# lys-2 (Lysozyme-like protein 2) in Caenorhabditis elegans

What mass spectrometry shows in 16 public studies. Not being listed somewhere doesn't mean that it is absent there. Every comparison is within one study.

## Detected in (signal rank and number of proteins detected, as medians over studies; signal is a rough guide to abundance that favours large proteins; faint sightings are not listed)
  L4 larva | no. 1100 of 6000 (1 study)
  whole body | no. 1400 of 5100 (5 studies, 410 to 3000)
  whole organism | no. 1600 of 4300 (2 studies, 1300 to 1800)
  intestine | no. 1300 of 2100 (1 study)
  young adult | no. 2400 of 5200 (2 studies, 2000 to 2900)
  whole animal | no. 2700 of 4100 (2 studies, 1300 to 4100)

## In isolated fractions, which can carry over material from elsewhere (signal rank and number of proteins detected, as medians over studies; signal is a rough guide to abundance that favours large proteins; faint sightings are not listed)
  L4 larva, mitochondria | no. 620 of 5900 (1 study)

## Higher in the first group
  L3 larvae (exiting dauer) vs dauer larvae — whole daf-2(e1370) mutant Caenorhabditis elegans larvae — quantified only in L3 larva (n=3)
  day 6 vs day 0, wild type — insoluble protein aggregates from Caenorhabditis elegans — 3.4× (n=3)
  cisplatin (300 ug/ml, 6 h) vs untreated — 1-day-old adult Caenorhabditis elegans wild-type worms — 2× (n=4)
  cisplatin (300 ug/ml, 6 h) vs untreated, in sek-1 mutants — 1-day-old adult Caenorhabditis elegans sek-1 mutant worms — 3.2× (n=4)

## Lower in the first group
  adult day 5 vs adult day 1 — single whole adult Caenorhabditis elegans worms — 1.5× (n=11)
  daf-2(e1370) vs wild type, both at day 15 of adulthood — whole adult C. elegans worms — 2.6× (n=4)
  ncl-1 RNAi vs control RNAi at adult day 2 — whole adult Caenorhabditis elegans worms fed E. coli HT115 — 1.8× (n=5)

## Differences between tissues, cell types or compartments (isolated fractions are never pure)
  gonad vs intestine, single-worm tissue — Caenorhabditis elegans — quantified only in intestine, 1 worm (n=6)